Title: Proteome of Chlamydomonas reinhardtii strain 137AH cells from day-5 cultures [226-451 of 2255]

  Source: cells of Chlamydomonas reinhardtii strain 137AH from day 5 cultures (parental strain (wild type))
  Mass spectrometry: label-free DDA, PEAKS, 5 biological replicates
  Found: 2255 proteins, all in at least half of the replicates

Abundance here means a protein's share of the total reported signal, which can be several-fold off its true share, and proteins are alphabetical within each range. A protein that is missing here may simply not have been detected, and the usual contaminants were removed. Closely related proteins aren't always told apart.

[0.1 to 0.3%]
gene name,description
CHLRE_01g002300v5,Peptidyl-prolyl cis-trans isomerase
CHLRE_01g019250v5,NAD-dependent epimerase/dehydratase domain-containing protein
CHLRE_01g027000v5,Uncharacterized protein
CHLRE_01g054500v5,"NAD(P) transhydrogenase, mitochondrial"
CHLRE_02g080700v5,Uncharacterized protein
CHLRE_02g081250v5,Uncharacterized protein
CHLRE_02g104900v5,Obg-like ATPase 1
CHLRE_02g115200v5,Large ribosomal subunit protein uL15/eL18 domain-containing protein
CHLRE_02g118950v5,Small ribosomal subunit protein uS17c
CHLRE_02g143050v5,Uncharacterized protein
CHLRE_03g143887v5,arginine--tRNA ligase
CHLRE_03g172000v5,3-oxoacyl-[acyl-carrier-protein] reductase
CHLRE_03g187450v5,ribose-5-phosphate isomerase
CHLRE_04g211800v5,Uncharacterized protein
CHLRE_05g241950v5,Uncharacterized protein
CHLRE_06g259150v5,Elongation factor Tu
CHLRE_06g278135v5,Ribosomal protein L21
CHLRE_06g278255v5,Uncharacterized protein
CHLRE_06g290950v5,Small ribosomal subunit protein uS7 domain-containing protein
CHLRE_07g325746v5,60S ribosomal protein L38
CHLRE_07g331900v5,Small ribosomal subunit protein uS15 N-terminal domain-containing protein
CHLRE_07g349200v5,Uncharacterized protein
CHLRE_08g358562v5,"20 kDa chaperonin, chloroplastic"
CHLRE_08g362450v5,Alpha-amylase
CHLRE_08g364800v5,phosphoribosylformylglycinamidine synthase
CHLRE_09g394436v5,H(+)-exporting diphosphatase
CHLRE_09g411100v5,Plectin/eS10 N-terminal domain-containing protein
CHLRE_10g429100v5,proline--tRNA ligase
CHLRE_12g494750v5,Uncharacterized protein
CHLRE_12g497300v5,Rhodanese domain-containing protein
CHLRE_12g530300v5,peptidylprolyl isomerase
CHLRE_12g557600v5,adenylate kinase
CHLRE_13g586300v5,peptidylprolyl isomerase
CHLRE_14g612450v5,Large ribosomal subunit protein uL15/eL18 domain-containing protein
CHLRE_16g650550v5,Nucleoside diphosphate kinase
CHLRE_16g652550v5,KOW domain-containing protein
CHLRE_17g701700v5,Uncharacterized protein
CHLRE_18g749847v5,Dihydrolipoyl dehydrogenase
Cre01.g029300.t1.2,
Cre02.g085450.t1.2,
Cre06.g272650.t1.2,
Cre06.g307500.t1.1,
FAP,"Fatty acid photodecarboxylase, chloroplastic"
PETO,"Cytochrome b6-f complex subunit petO, chloroplastic"

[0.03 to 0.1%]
gene,name
CAH1,Carbonic anhydrase 1
ch3-II,Histone H3 type 2
CHLRE_01g001100v5,Uncharacterized protein
CHLRE_01g004500v5,Aconitase/3-isopropylmalate dehydratase large subunit alpha/beta/alpha domain-containing protein
CHLRE_01g005050v5,Golgi apparatus protein 1
CHLRE_01g012150v5,peptidylprolyl isomerase
CHLRE_01g021251v5,argininosuccinate lyase
CHLRE_01g031100v5,PDZ domain-containing protein
CHLRE_01g033550v5,protein disulfide-isomerase
CHLRE_01g037850v5,Lipoyl-binding domain-containing protein
CHLRE_01g048950v5,Uridine 5'-monophosphate synthase
CHLRE_01g050100v5,diaminopimelate decarboxylase
CHLRE_01g051500v5,Uncharacterized protein
CHLRE_01g054850v5,Uncharacterized protein
CHLRE_02g075700v5,Ribosomal protein L19
CHLRE_02g079600v5,phenylalanine--tRNA ligase
CHLRE_02g084000v5,Uncharacterized protein
CHLRE_02g090850v5,Clp R domain-containing protein
CHLRE_02g092900v5,GMP synthase [glutamine-hydrolyzing]
CHLRE_02g097400v5,Eukaryotic translation initiation factor 5A
CHLRE_02g098450v5,"Elongation factor Tu, chloroplastic"
CHLRE_02g107300v5,4-hydroxy-tetrahydrodipicolinate synthase
CHLRE_02g142146v5,NmrA-like domain-containing protein
CHLRE_02g145800v5,Malate dehydrogenase
CHLRE_03g144627v5,plant cystathionine gamma-synthase
CHLRE_03g146187v5,"Probable N-acetyl-gamma-glutamyl-phosphate reductase, chloroplastic"
CHLRE_03g152150v5,C2H2-type domain-containing protein
CHLRE_03g160500v5,Lysine--tRNA ligase
CHLRE_03g166050v5,Uncharacterized protein
CHLRE_03g169400v5,UDP-glucuronate decarboxylase
CHLRE_03g172300v5,CR057 protein
CHLRE_03g190100v5,Eukaryotic translation initiation factor 3 subunit B
CHLRE_03g193750v5,Aminomethyltransferase
CHLRE_03g193850v5,"Succinate--CoA ligase [ADP-forming] subunit alpha, mitochondrial"
CHLRE_03g194200v5,pyruvate dehydrogenase (acetyl-transferring)
CHLRE_03g194400v5,Eukaryotic translation initiation factor 3 subunit I
CHLRE_03g198850v5,PsbP C-terminal domain-containing protein
CHLRE_03g199535v5,Low molecular mass early light-induced protein
CHLRE_03g199900v5,eIF-4F 25 kDa subunit
CHLRE_03g200250v5,Uncharacterized protein
CHLRE_03g203850v5,sulfate adenylyltransferase
CHLRE_05g232600v5,Peptidase M11 gametolysin domain-containing protein
CHLRE_05g233900v5,Plant heme peroxidase family profile domain-containing protein
CHLRE_05g234638v5,amidophosphoribosyltransferase
CHLRE_05g240850v5,Uncharacterized protein
CHLRE_05g242300v5,Eukaryotic translation initiation factor 3 subunit 7
CHLRE_05g245900v5,Branched-chain-amino-acid aminotransferase
CHLRE_06g250800v5,WW domain-containing protein
CHLRE_06g256250v5,Maintenance of Photosystem II under High light 2 C-terminal domain-containing protein
CHLRE_06g257950v5,Aspartate aminotransferase
CHLRE_06g264200v5,"Succinate dehydrogenase [ubiquinone] iron-sulfur subunit, mitochondrial"
CHLRE_06g264300v5,30S ribosomal protein S15
CHLRE_06g264350v5,Uncharacterized protein
CHLRE_06g269950v5,Uncharacterized protein
CHLRE_06g273000v5,Uncharacterized protein
CHLRE_06g273300v5,threonine--tRNA ligase
CHLRE_06g278148v5,2-hydroxy-3-oxopropionate reductase
CHLRE_06g282000v5,starch synthase
CHLRE_06g282500v5,Large ribosomal subunit protein uL23c
CHLRE_06g288700v5,D-lactate dehydrogenase (cytochrome)
CHLRE_06g293150v5,Phosphoglycerate mutase
CHLRE_06g295450v5,Uncharacterized protein
CHLRE_06g300700v5,NAD(P)-binding domain-containing protein
CHLRE_06g308500v5,Carbamoyl phosphate synthase arginine-specific small chain
CHLRE_07g318750v5,Phosphoribosylformylglycinamidine cyclo-ligase
CHLRE_07g319300v5,Uncharacterized protein
CHLRE_07g325400v5,3-isopropylmalate dehydrogenase
CHLRE_07g325500v5,magnesium chelatase
CHLRE_07g338451v5,"Fructose-1,6-bisphosphatase"
CHLRE_07g344400v5,Phosphoglycerate dehydrogenase
CHLRE_07g344550v5,Phosphoglycerate dehydrogenase
CHLRE_08g360900v5,Uncharacterized protein
CHLRE_08g372950v5,4-hydroxy-3-methylbut-2-enyl diphosphate reductase
CHLRE_08g380250v5,CP12 domain-containing protein
CHLRE_08g382500v5,40S ribosomal protein S25
CHLRE_09g386400v5,E1 ubiquitin-activating enzyme
CHLRE_09g386758v5,Acetolactate synthase
CHLRE_09g388467v5,Guanosine nucleotide diphosphate dissociation inhibitor
CHLRE_09g391097v5,Large ribosomal subunit protein eL24-related N-terminal domain-containing protein
CHLRE_09g393358v5,Hyaluronan/mRNA-binding protein domain-containing protein
CHLRE_09g396100v5,Pherophorin domain-containing protein
CHLRE_09g401515v5,FAD-binding FR-type domain-containing protein
CHLRE_09g402775v5,SPX domain-containing protein
CHLRE_09g404000v5,"Thylakoid lumenal 17.4 kDa protein, chloroplastic"
CHLRE_09g406050v5,CTP synthase
CHLRE_09g407700v5,Uncharacterized protein
CHLRE_09g408200v5,Uncharacterized protein
CHLRE_09g410650v5,ATP phosphoribosyltransferase
CHLRE_09g416150v5,Mitochondrial NADH:ubiquinone oxidoreductase 19 kDa subunit
CHLRE_09g416350v5,Uncharacterized protein
CHLRE_09g416750v5,CCT-beta
CHLRE_10g421600v5,threonine--tRNA ligase
CHLRE_10g423500v5,heme oxygenase (biliverdin-producing)
CHLRE_10g427700v5,RNA helicase
CHLRE_10g430501v5,PB1 domain-containing protein
CHLRE_10g433600v5,methylenetetrahydrofolate reductase (NADH)
CHLRE_10g440050v5,NAD-dependent epimerase/dehydratase domain-containing protein
CHLRE_10g452250v5,Pherophorin domain-containing protein
CHLRE_10g452450v5,Uncharacterized protein
CHLRE_10g456200v5,40S ribosomal protein S24
CHLRE_10g459250v5,Uncharacterized protein
CHLRE_11g467578v5,Ribosomal eL28/Mak16 domain-containing protein
CHLRE_11g467700v5,Uroporphyrinogen decarboxylase
CHLRE_11g468750v5,DUF1499 domain-containing protein
CHLRE_11g477300v5,Phosphatase PP2A regulatory subunit A/Splicing factor 3B subunit 1-like HEAT repeat domain-containing protein
CHLRE_12g484050v5,60S ribosomal protein L36
CHLRE_12g485150v5,Glyceraldehyde-3-phosphate dehydrogenase
CHLRE_12g493950v5,Uncharacterized protein
CHLRE_12g494450v5,"30S ribosomal protein S16, chloroplastic"
CHLRE_12g494850v5,adenylate kinase
CHLRE_12g505850v5,"20 kDa chaperonin, chloroplastic"
CHLRE_12g509050v5,PsbP C-terminal domain-containing protein
CHLRE_12g509750v5,Uncharacterized protein
CHLRE_12g510450v5,40S ribosomal protein S28
CHLRE_12g512600v5,Large ribosomal subunit protein uL15/eL18 domain-containing protein
CHLRE_12g519100v5,acetyl-CoA carboxytransferase
CHLRE_12g528750v5,Uncharacterized protein
CHLRE_12g529400v5,40S ribosomal protein S27
CHLRE_12g529651v5,60S ribosomal protein L7a
CHLRE_12g532550v5,60S ribosomal protein L13a
CHLRE_12g535950v5,Uncharacterized protein
CHLRE_12g537100v5,valine--tRNA ligase
CHLRE_12g537450v5,Uncharacterized protein
CHLRE_12g537581v5,MGS-like domain-containing protein
CHLRE_12g546050v5,1-deoxy-D-xylulose-5-phosphate reductoisomerase
CHLRE_13g562850v5,Uncharacterized protein
CHLRE_13g564250v5,Eukaryotic translation initiation factor 3 subunit A
CHLRE_13g565450v5,Adenylosuccinate lyase
CHLRE_13g565850v5,Coatomer subunit alpha
CHLRE_13g566000v5,Formate--tetrahydrofolate ligase
CHLRE_13g567600v5,Uncharacterized protein
CHLRE_13g573351v5,Small ribosomal subunit protein uS9c
CHLRE_13g581650v5,Uncharacterized protein
CHLRE_13g583550v5,Chloroplast vesicle-inducing protein in plastids 1
CHLRE_14g614300v5,Inosine-5'-monophosphate dehydrogenase
CHLRE_14g617900v5,Uncharacterized protein
CHLRE_14g621450v5,Large ribosomal subunit protein uL18 C-terminal eukaryotes domain-containing protein
CHLRE_15g635850v5,F-ATPase gamma subunit
CHLRE_16g658900v5,Uncharacterized protein
CHLRE_16g661050v5,Uncharacterized protein
CHLRE_16g675550v5,peptidylprolyl isomerase
CHLRE_16g677000v5,Uncharacterized protein
CHLRE_16g677450v5,glucose-6-phosphate 1-epimerase
CHLRE_16g680000v5,Uncharacterized protein
CHLRE_16g685550v5,Cysteine synthase
CHLRE_16g690431v5,FAD-binding domain-containing protein
CHLRE_16g691000v5,Elongation factor P
CHLRE_16g695050v5,Uncharacterized protein
CHLRE_17g700750v5,GPR1/FUN34/yaaH family protein
CHLRE_17g701650v5,60S ribosomal protein L27
CHLRE_17g703700v5,"Succinate--CoA ligase [ADP-forming] subunit beta, mitochondrial"
CHLRE_17g705000v5,Uncharacterized protein
CHLRE_17g715250v5,Biotin carboxyl carrier protein of acetyl-CoA carboxylase
CHLRE_17g715500v5,Thioredoxin domain-containing protein
CHLRE_17g718500v5,Peptidase M11 gametolysin domain-containing protein
CHLRE_17g719000v5,RNA helicase
CHLRE_17g727300v5,NADH:flavin oxidoreductase/NADH oxidase N-terminal domain-containing protein
CHLRE_17g734450v5,Uncharacterized protein
CHLRE_17g734500v5,Uncharacterized protein
CHLRE_17g741450v5,Uncharacterized protein
CHLRE_17g741850v5,RRM domain-containing protein
CHLRE_17g746997v5,alcohol dehydrogenase
CHLRE_19g750547v5,NADH:ubiquinone reductase (non-electrogenic)
CHLRE_48g761197v5,Large ribosomal subunit protein uL3c
Cre01.g049500.t1.2,
Cre02.g087700.t1.2,
Cre05.g247600.t1.2,
Cre06.g268600.t1.2,
Cre06.g309100.t1.2,
Cre07.g341600.t2.1,
Cre09.g387800.t1.2,
Cre09.g396300.t1.2,
Cre10.g435800.t1.2,
Cre12.g509650.t1.2,
Cre12.g514850.t1.2,
Cre16.g656400.t1.2,
Cre16.g664550.t1.2,
CYC1,Cytochrome c
ERY2,Large ribosomal subunit protein uL22c
PETF,"Ferredoxin, chloroplastic"
PHOT,Phototropin
SODA,"Superoxide dismutase [Mn], mitochondrial"